## PI O-18:0_20:2

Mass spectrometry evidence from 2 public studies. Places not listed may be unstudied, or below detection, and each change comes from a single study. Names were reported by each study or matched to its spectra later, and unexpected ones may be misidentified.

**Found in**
whole body (Haemonchus contortus)  1 study
bone marrow-derived macrophages (Mus musculus)  1 study

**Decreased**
LPS plus IFNγ vs untreated — bone marrow-derived macrophages from mice — 5.6x (n=4)